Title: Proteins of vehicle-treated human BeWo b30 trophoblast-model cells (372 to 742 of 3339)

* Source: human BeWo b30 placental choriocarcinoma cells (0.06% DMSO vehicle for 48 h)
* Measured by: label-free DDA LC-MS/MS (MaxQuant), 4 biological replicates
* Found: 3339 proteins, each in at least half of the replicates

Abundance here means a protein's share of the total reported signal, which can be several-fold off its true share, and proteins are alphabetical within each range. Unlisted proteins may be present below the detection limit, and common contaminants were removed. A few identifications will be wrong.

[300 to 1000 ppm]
Gene,Accession,Name
AARS1,P49588,"Alanine--tRNA ligase, cytoplasmic"
ACP1,P24666,Low molecular weight phosphotyrosine protein phosphatase
ACTC1,P68032,"Actin, alpha cardiac muscle 1"
ADI1,Q9BV57,Acireductone dioxygenase
AGFG1,P52594,Arf-GAP domain and FG repeat-containing protein 1
AK1,P00568,Adenylate kinase isoenzyme 1
ALDH7A1,P49419,Alpha-aminoadipic semialdehyde dehydrogenase
APRT,P07741,Adenine phosphoribosyltransferase
ATP1A1,P05023,Sodium/potassium-transporting ATPase subunit alpha-1
BAG6,P46379,Large proline-rich protein BAG6
BIN1,O00499,Myc box-dependent-interacting protein 1
BTF3,P20290,Transcription factor BTF3
BTF3L4,Q96K17,Transcription factor BTF3 homolog 4
CCDC124,Q96CT7,Coiled-coil domain-containing protein 124
CCT8,P50990,T-complex protein 1 subunit theta
CDC37,Q16543,Hsp90 co-chaperone Cdc37
CDC42,P60953,Cell division control protein 42 homolog
CDC5L,Q99459,Cell division cycle 5-like protein
CDV3,Q9UKY7,Protein CDV3 homolog
CENPF,P49454,Centromere protein F
CHCHD3,Q9NX63,MICOS complex subunit MIC19
CHERP,Q8IWX8,Calcium homeostasis endoplasmic reticulum protein
CLINT1,Q14677,Clathrin interactor 1
CLTA,P09496,Clathrin light chain A
CMPK1,P30085,UMP-CMP kinase
CNN2,Q99439,Calponin-2
CNN3,Q15417,Calponin-3
CSTB,P04080,Cystatin-B
CSTF2,P33240,Cleavage stimulation factor subunit 2
CTSC,P53634,Dipeptidyl peptidase 1
CYB5A,Y-FGCZCont00151,
DAZAP1,Q96EP5,DAZ-associated protein 1
DBN1,Q16643,Drebrin
DLST,P36957,"Dihydrolipoyllysine-residue succinyltransferase component of 2-oxoglutarate dehydrogenase complex, mitochondrial"
DNAJB11,Q9UBS4,DnaJ homolog subfamily B member 11
DNAJC7,Q99615,DnaJ homolog subfamily C member 7
DNAJC8,O75937,DnaJ homolog subfamily C member 8
DNAJC9,Q8WXX5,DnaJ homolog subfamily C member 9
EIF3F,O00303,Eukaryotic translation initiation factor 3 subunit F
EIF5,P55010,Eukaryotic translation initiation factor 5
ENOPH1,Q9UHY7,Enolase-phosphatase E1
ERC2,O15083,ERC protein 2
ETFA,P13804,"Electron transfer flavoprotein subunit alpha, mitochondrial"
F11R,Q9Y624,Junctional adhesion molecule A
FOCAD,Q5VW36,Focadhesin
FUBP3,Q96I24,Far upstream element-binding protein 3
GMFB,P60983,Glia maturation factor beta
GNS,P15586,N-acetylglucosamine-6-sulfatase
GRSF1,Q12849,G-rich sequence factor 1
HEXB,P07686,Beta-hexosaminidase subunit beta
HMGB3,O15347,High mobility group protein B3
HMGCS1,Q01581,"Hydroxymethylglutaryl-CoA synthase, cytoplasmic"
HMOX1,P09601,Heme oxygenase 1
HNRNPH3,P31942,Heterogeneous nuclear ribonucleoprotein H3
HPRT1,P00492,Hypoxanthine-guanine phosphoribosyltransferase
HSPH1,Q92598,Heat shock protein 105 kDa
IGF2BP3,O00425,Insulin-like growth factor 2 mRNA-binding protein 3
JPT1,Q9UK76,Jupiter microtubule associated homolog 1
LAMP2,P13473,Lysosome-associated membrane glycoprotein 2
LSM8,O95777,U6 snRNA-associated Sm-like protein LSm8
LUC7L2,Q9Y383,Putative RNA-binding protein Luc7-like 2
MANF,P55145,Mesencephalic astrocyte-derived neurotrophic factor
MCM4,P33991,DNA replication licensing factor MCM4
MESD,Q14696,LRP chaperone MESD
MIA3,Q5JRA6,Transport and Golgi organization protein 1 homolog
MYH10,P35580,Myosin-10
NIBAN2,Q96TA1,Protein Niban 2
NOLC1,Q14978,Nucleolar and coiled-body phosphoprotein 1
NONO,Q15233,Non-POU domain-containing octamer-binding protein
NSUN2,Q08J23,RNA cytosine C(5)-methyltransferase NSUN2
NUCKS1,Q9H1E3,Nuclear ubiquitous casein and cyclin-dependent kinase substrate 1
NUDT5,Q9UKK9,ADP-sugar pyrophosphatase
OCIAD1,Q9NX40,OCIA domain-containing protein 1
OLA1,Q9NTK5,Obg-like ATPase 1
OTUB1,Q96FW1,Ubiquitin thioesterase OTUB1
PARP1,P09874,Poly [ADP-ribose] polymerase 1
PFDN2,Q9UHV9,Prefoldin subunit 2
PFDN6,O15212,Prefoldin subunit 6
PGLS,O95336,6-phosphogluconolactonase
PGRMC1,O00264,Membrane-associated progesterone receptor component 1
PSAP,P07602,Prosaposin
PSMD11,O00231,26S proteasome non-ATPase regulatory subunit 11
PSMD7,P51665,26S proteasome non-ATPase regulatory subunit 7
PSME3,P61289,Proteasome activator complex subunit 3
PSPC1,Q8WXF1,Paraspeckle component 1
RBM3,P98179,RNA-binding protein 3
RBM4,Q9BWF3,RNA-binding protein 4
RHOA,P61586,Transforming protein RhoA
RNH1,P13489,Ribonuclease inhibitor
RPS17,P08708,Small ribosomal subunit protein eS17
RPS3A,P61247,Small ribosomal subunit protein eS1
RPS5,P46782,Small ribosomal subunit protein uS7
S100P,P25815,Protein S100-P
SART1,O43290,U4/U6.U5 tri-snRNP-associated protein 1
SDHB,P21912,"Succinate dehydrogenase [ubiquinone] iron-sulfur subunit, mitochondrial"
SEPHS1,P49903,"Selenide, water dikinase 1"
SEPTIN2,Q15019,Septin-2
SF1,Q15637,Splicing factor 1
SNRNP70,P08621,U1 small nuclear ribonucleoprotein 70 kDa
SON,P18583,Protein SON
SQSTM1,Q13501,Sequestosome-1
SRP9,P49458,Signal recognition particle 9 kDa protein
SRRT,Q9BXP5,Serrate RNA effector molecule homolog
STK26,Q9P289,Serine/threonine-protein kinase 26
STOML2,Q9UJZ1,"Stomatin-like protein 2, mitochondrial"
STX12,Q86Y82,Syntaxin-12
SUGT1,Q9Y2Z0,Protein SGT1 homolog
SYNPO,Q8N3V7,Synaptopodin
TAGLN,Q01995,Transgelin
TALDO1,P37837,Transaldolase
TCERG1,O14776,Transcription elongation regulator 1
TMOD3,Q9NYL9,Tropomodulin-3
TOR1AIP1,Q5JTV8,Torsin-1A-interacting protein 1
TPD52,P55327,Tumor protein D52
TXNDC12,O95881,Thioredoxin domain-containing protein 12
TXNL1,O43396,Thioredoxin-like protein 1
UBA1,P22314,Ubiquitin-like modifier-activating enzyme 1
UBE2V1,Q13404,Ubiquitin-conjugating enzyme E2 variant 1
USP14,P54578,Ubiquitin carboxyl-terminal hydrolase 14
USP5,P45974,Ubiquitin carboxyl-terminal hydrolase 5
VAMP8,Q9BV40,Vesicle-associated membrane protein 8
VDAC1,P21796,Non-selective voltage-gated ion channel VDAC1
VDAC2,P45880,Non-selective voltage-gated ion channel VDAC2
ZC3H15,Q8WU90,Zinc finger CCCH domain-containing protein 15

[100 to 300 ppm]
Gene name,Accession,Protein
ACTL6A,O96019,Actin-like protein 6A
ACTR3,P61158,Actin-related protein 3
ADAR,P55265,Double-stranded RNA-specific adenosine deaminase
AHCTF1,Q8WYP5,Protein ELYS
AIMP1,Q12904,Aminoacyl tRNA synthase complex-interacting multifunctional protein 1
AK2,P54819,"Adenylate kinase 2, mitochondrial"
AKR1B1,P15121,Aldo-keto reductase family 1 member B1
ANXA11,P50995,Annexin A11
ANXA8L1,Q5VT79,Annexin A8-like protein 1
APEX1,P27695,DNA repair nuclease/redox regulator APEX1
ARHGDIA,P52565,Rho GDP-dissociation inhibitor 1
ARID3A,Q99856,AT-rich interactive domain-containing protein 3A
ARL3,P36405,ADP-ribosylation factor-like protein 3
ARPC5,O15511,Actin-related protein 2/3 complex subunit 5
ATIC,P31939,Bifunctional purine biosynthesis protein ATIC
ATP5F1D,P30049,"ATP synthase F(1) complex subunit delta, mitochondrial"
ATP6V1E1,P36543,V-type proton ATPase subunit E 1
ATXN10,Q9UBB4,Ataxin-10
BAG3,O95817,BAG family molecular chaperone regulator 3
BANF1,O75531,Barrier-to-autointegration factor
BCAS2,O75934,Pre-mRNA-splicing factor SPF27
BOLA2,Q9H3K6,BolA-like protein 2
BUB3,O43684,Mitotic checkpoint protein BUB3
CAPZB,P47756,F-actin-capping protein subunit beta
CBX5,P45973,Chromobox protein homolog 5
CCDC12,Q8WUD4,Coiled-coil domain-containing protein 12
CCDC47,Q96A33,PAT complex subunit CCDC47
CCT4,P50991,T-complex protein 1 subunit delta
CHMP4B,Q9H444,Charged multivesicular body protein 4b
CIAPIN1,Q6FI81,Anamorsin
CIRBP,Q14011,Cold-inducible RNA-binding protein
CKMT1A,P12532,"Creatine kinase U-type, mitochondrial"
CLIC3,O95833,Chloride intracellular channel protein 3
CLIC4,Q9Y696,Chloride intracellular channel protein 4
CLTB,P09497,Clathrin light chain B
CSRP1,P21291,Cysteine and glycine-rich protein 1
CZIB,Q9NWV4,CXXC motif containing zinc binding protein
DAG1,Q14118,Dystroglycan 1
DBNL,Q9UJU6,Drebrin-like protein
DCTPP1,Q9H773,dCTP pyrophosphatase 1
DDRGK1,Q96HY6,DDRGK domain-containing protein 1
DDX1,Q92499,ATP-dependent RNA helicase DDX1
DDX21,Q9NR30,Nucleolar RNA helicase 2
DDX46,Q7L014,Probable ATP-dependent RNA helicase DDX46
DHX9,Q08211,ATP-dependent RNA helicase A
DNAJA2,O60884,DnaJ homolog subfamily A member 2
DNM1L,O00429,Dynamin-1-like protein
DNMT1,P26358,DNA (cytosine-5)-methyltransferase 1
DNTTIP2,Q5QJE6,Deoxynucleotidyltransferase terminal-interacting protein 2
DTYMK,P23919,Thymidylate kinase
EBNA1BP2,Q99848,Probable rRNA-processing protein EBP2
ECHS1,P30084,"Enoyl-CoA hydratase, mitochondrial"
ECI1,P42126,"Enoyl-CoA delta isomerase 1, mitochondrial"
EDF1,O60869,Endothelial differentiation-related factor 1
EEF1G,P26641,Elongation factor 1-gamma
EFHD2,Q96C19,EF-hand domain-containing protein D2
EHD1,Q9H4M9,EH domain-containing protein 1
EIF2S2,P20042,Eukaryotic translation initiation factor 2 subunit 2
EIF3G,O75821,Eukaryotic translation initiation factor 3 subunit G
EIF3J,O75822,Eukaryotic translation initiation factor 3 subunit J
EIF6,P56537,Eukaryotic translation initiation factor 6
ELAVL1,Q15717,ELAV-like protein 1
ELOB,Q15370,Elongin-B
ELOC,Q15369,Elongin-C
EMD,P50402,Emerin
ENSA,O43768,Alpha-endosulfine
EPS15,P42566,Epidermal growth factor receptor substrate 15
EWSR1,Q01844,RNA-binding protein EWS
FAM50A,Q14320,Protein FAM50A
FAM98B,Q52LJ0,Protein FAM98B
FARSB,Q9NSD9,Phenylalanine--tRNA ligase beta subunit
FASN,P49327,Fatty acid synthase
FIP1L1,Q6UN15,Pre-mRNA 3'-end-processing factor FIP1
FKBP4,Q02790,Peptidyl-prolyl cis-trans isomerase FKBP4
FNBP1L,Q5T0N5,Formin-binding protein 1-like
GANAB,Q14697,Neutral alpha-glucosidase AB
GATD3,P0DPI2,"Glutamine amidotransferase-like class 1 domain-containing protein 3, mitochondrial"
GLDC,P23378,"Glycine dehydrogenase (decarboxylating), mitochondrial"
GLOD4,Q9HC38,Glyoxalase domain-containing protein 4
GLRX5,Q86SX6,"Glutaredoxin-related protein 5, mitochondrial"
GM2A,P17900,Ganglioside GM2 activator
GNG12,Q9UBI6,Guanine nucleotide-binding protein G(I)/G(S)/G(O) subunit gamma-12
GOLGA2,Q08379,Golgin subfamily A member 2
GOLGB1,Q14789,Golgin subfamily B member 1
GON7,Q9BXV9,EKC/KEOPS complex subunit GON7
GORASP2,Q9H8Y8,Golgi reassembly-stacking protein 2
GOT1,P17174,"Aspartate aminotransferase, cytoplasmic"
GPI,P06744,Glucose-6-phosphate isomerase
GRB2,P62993,Growth factor receptor-bound protein 2
GRHPR,Q9UBQ7,Glyoxylate reductase/hydroxypyruvate reductase
HCFC1,P51610,Host cell factor 1
HDGFL2,Q7Z4V5,Hepatoma-derived growth factor-related protein 2
HEXIM1,O94992,Protein HEXIM1
HMOX2,P30519,Heme oxygenase 2
HSBP1,O75506,Heat shock factor-binding protein 1
IDI1,Q13907,Isopentenyl-diphosphate Delta-isomerase 1
IK,Q13123,Protein Red
IMMT,Q16891,MICOS complex subunit MIC60
IPO5,O00410,Importin-5
IRF2BPL,Q9H1B7,Probable E3 ubiquitin-protein ligase IRF2BPL
KANK4,Q5T7N3,KN motif and ankyrin repeat domain-containing protein 4
KIF5B,P33176,Kinesin-1 heavy chain
KLC1,Q07866,Kinesin light chain 1
LAMTOR5,O43504,Ragulator complex protein LAMTOR5
LARP1,Q6PKG0,La-related protein 1
M6PR,P20645,Cation-dependent mannose-6-phosphate receptor
MARCKSL1,P49006,MARCKS-related protein
MCM3,P25205,DNA replication licensing factor MCM3
MCRIP1,C9JLW8,Mapk-regulated corepressor-interacting protein 1
MDH1,P40925,"Malate dehydrogenase, cytoplasmic"
MIF,P14174,Macrophage migration inhibitory factor
MPHOSPH10,O00566,U3 small nucleolar ribonucleoprotein protein MPP10
MPZL1,O95297,Myelin protein zero-like protein 1
MRPL50,Q8N5N7,Large ribosomal subunit protein mL50
MSI2,Q96DH6,RNA-binding protein Musashi homolog 2
MYCBP,Q99417,c-Myc-binding protein
NACA,E9PAV3,"Nascent polypeptide-associated complex subunit alpha, muscle-specific form"
NAMPT,P43490,Nicotinamide phosphoribosyltransferase
NDUFA5,Q16718,NADH dehydrogenase [ubiquinone] 1 alpha subcomplex subunit 5
NDUFA8,P51970,NADH dehydrogenase [ubiquinone] 1 alpha subcomplex subunit 8
NDUFS6,O75380,"NADH dehydrogenase [ubiquinone] iron-sulfur protein 6, mitochondrial"
NDUFV2,P19404,"NADH dehydrogenase [ubiquinone] flavoprotein 2, mitochondrial"
NECTIN2,Q92692,Nectin-2
NEDD8,Y-FGCZCont00116,
NFU1,Q9UMS0,"NFU1 iron-sulfur cluster scaffold homolog, mitochondrial"
NLRP2,Q9NX02,"NACHT, LRR and PYD domains-containing protein 2"
NOP2,P46087,28S rRNA (cytosine(4447)-C(5))-methyltransferase
NPEPPS,P55786,Puromycin-sensitive aminopeptidase
NUCB2,P80303,Nucleobindin-2
NUFIP2,Q7Z417,FMR1-interacting protein NUFIP2
NUP153,P49790,Nuclear pore complex protein Nup153
NUP50,Q9UKX7,Nuclear pore complex protein Nup50
OS9,Q13438,Protein OS-9
OSTF1,Q92882,Osteoclast-stimulating factor 1
P4HA1,P13674,Prolyl 4-hydroxylase subunit alpha-1
PABPN1,Q86U42,Polyadenylate-binding protein 2
PAFAH1B3,Q15102,Platelet-activating factor acetylhydrolase IB subunit alpha1
PAICS,P22234,Bifunctional phosphoribosylaminoimidazole carboxylase/phosphoribosylaminoimidazole succinocarboxamide synthetase
PALLD,Q8WX93,Palladin
PAXX,Q9BUH6,Protein PAXX
PBXIP1,Q96AQ6,Pre-B-cell leukemia transcription factor-interacting protein 1
PCBP2,Q15366,Poly(rC)-binding protein 2
PCNP,Q8WW12,PEST proteolytic signal-containing nuclear protein
PDCD6IP,Q8WUM4,Programmed cell death 6-interacting protein
PDHB,P11177,"Pyruvate dehydrogenase E1 component subunit beta, mitochondrial"
PEA15,Q15121,Astrocytic phosphoprotein PEA-15
PFAS,O15067,Phosphoribosylformylglycinamidine synthase
PFDN1,O60925,Prefoldin subunit 1
PGM1,P36871,Phosphoglucomutase-1
PGP,A6NDG6,Glycerol-3-phosphate phosphatase
PLEKHA6,Q9Y2H5,Pleckstrin homology domain-containing family A member 6
PLS1,Q14651,Plastin-1
PQBP1,O60828,Polyglutamine-binding protein 1
PRDX4,Q13162,Peroxiredoxin-4
PSIP1,O75475,PC4 and SFRS1-interacting protein
PSMA1,P25786,Proteasome subunit alpha type-1
PSMA6,P60900,Proteasome subunit alpha type-6
PSMB1,P20618,Proteasome subunit beta type-1
PSMC5,P62195,26S proteasome regulatory subunit 8
PSMD13,Q9UNM6,26S proteasome non-ATPase regulatory subunit 13
PSMD4,P55036,26S proteasome non-ATPase regulatory subunit 4
PTGES3,Q15185,Prostaglandin E synthase 3
PTRHD1,Q6GMV3,Putative peptidyl-tRNA hydrolase PTRHD1
PXN,P49023,Paxillin
PYCR1,P32322,"Pyrroline-5-carboxylate reductase 1, mitochondrial"
PYM1,Q9BRP8,Partner of Y14 and mago
RAB11FIP1,Q6WKZ4,Rab11 family-interacting protein 1
RAB7A,P51149,Ras-related protein Rab-7a
RACK1,P63244,Small ribosomal subunit protein RACK1
RANBP2,P49792,E3 SUMO-protein ligase RanBP2
RANGAP1,P46060,Ran GTPase-activating protein 1
RBM12,Q9NTZ6,RNA-binding protein 12
RBM39,Q14498,RNA-binding protein 39
RPA3,P35244,Replication protein A 14 kDa subunit
RPL22,P35268,Large ribosomal subunit protein eL22
RPRD1B,Q9NQG5,Regulation of nuclear pre-mRNA domain-containing protein 1B
RPS10,P46783,Small ribosomal subunit protein eS10
RPS15,P62841,Small ribosomal subunit protein uS19
RRS1,Q15050,Ribosome biogenesis regulatory protein homolog
S100A13,Q99584,Protein S100-A13
SAE1,Q9UBE0,SUMO-activating enzyme subunit 1
SAP18,O00422,Histone deacetylase complex subunit SAP18
SARS1,P49591,"Serine--tRNA ligase, cytoplasmic"
SCP2,P22307,Sterol carrier protein 2
SEPTIN9,Q9UHD8,Septin-9
SERPINB9,P50453,Serpin B9
SERPINH1,P50454,Serpin H1
SF3B1,O75533,Splicing factor 3B subunit 1
SF3B4,Q15427,Splicing factor 3B subunit 4
SLIRP,Q9GZT3,"SRA stem-loop-interacting RNA-binding protein, mitochondrial"
SMAP,O00193,Small acidic protein
SMARCC1,Q92922,SWI/SNF complex subunit SMARCC1
SMARCE1,Q969G3,SWI/SNF-related matrix-associated actin-dependent regulator of chromatin subfamily E member 1
SNAP23,O00161,Synaptosomal-associated protein 23
SNRPC,P09234,U1 small nuclear ribonucleoprotein C
SNRPD2,P62316,Small nuclear ribonucleoprotein Sm D2
SNRPD3,P62318,Small nuclear ribonucleoprotein Sm D3
SNRPG,P62308,Small nuclear ribonucleoprotein G
SNX12,Q9UMY4,Sorting nexin-12
SNX3,O60493,Sorting nexin-3
SRI,P30626,Sorcin
SRRM1,Q8IYB3,Serine/arginine repetitive matrix protein 1
SRSF10,O75494,Serine/arginine-rich splicing factor 10
SRSF5,Q13243,Serine/arginine-rich splicing factor 5
SRSF6,Q13247,Serine/arginine-rich splicing factor 6
SSR1,P43307,Translocon-associated protein subunit alpha
SSRP1,Q08945,FACT complex subunit SSRP1
STMN2,Q93045,Stathmin-2
SUMO1,Y-FGCZCont00093,
SWAP70,Q9UH65,Switch-associated protein 70
TAF15,Q92804,TATA-binding protein-associated factor 2N
TCP1,P17987,T-complex protein 1 subunit alpha
TES,Q9UGI8,Testin
TFAM,Q00059,"Transcription factor A, mitochondrial"
TFG,Q92734,Protein TFG
THOC3,Q96J01,THO complex subunit 3
TIGAR,Q9NQ88,"Fructose-2,6-bisphosphatase TIGAR"
TJP1,Q07157,Tight junction protein 1
TJP2,Q9UDY2,Tight junction protein 2
TMED10,P49755,Transmembrane emp24 domain-containing protein 10
TNKS1BP1,Q9C0C2,182 kDa tankyrase-1-binding protein
TOMM34,Q15785,Mitochondrial import receptor subunit TOM34
TOMM70,O94826,Mitochondrial import receptor subunit TOM70
TRA2B,P62995,Transformer-2 protein homolog beta
TUBA1C,Q9BQE3,Tubulin alpha-1C chain
TUBB6,Q9BUF5,Tubulin beta-6 chain
UBAP2,Q5T6F2,Ubiquitin-associated protein 2
UBE2C,Y-FGCZCont00194,
UBE2H,P62256,Ubiquitin-conjugating enzyme E2 H
UBE2T,Q9NPD8,Ubiquitin-conjugating enzyme E2 T
UBTF,P17480,Nucleolar transcription factor 1
UBXN1,Q04323,UBX domain-containing protein 1
UGP2,Q16851,UTP--glucose-1-phosphate uridylyltransferase
UQCRC1,P31930,"Cytochrome b-c1 complex subunit 1, mitochondrial"
VAPB,O95292,Vesicle-associated membrane protein-associated protein B/C
WARS1,P23381,"Tryptophan--tRNA ligase, cytoplasmic"
WBP11,Q9Y2W2,WW domain-binding protein 11
XRCC6,P12956,X-ray repair cross-complementing protein 6
YAP1,P46937,Transcriptional coactivator YAP1
YARS1,P54577,"Tyrosine--tRNA ligase, cytoplasmic"
YBX3,P16989,Y-box-binding protein 3
YWHAQ,P27348,14-3-3 protein theta
ZCCHC8,Q6NZY4,Zinc finger CCHC domain-containing protein 8
ZNF207,O43670,BUB3-interacting and GLEBS motif-containing protein ZNF207
ZNF326,Q5BKZ1,DBIRD complex subunit ZNF326
ZPR1,O75312,Zinc finger protein ZPR1
ZYX,Q15942,Zyxin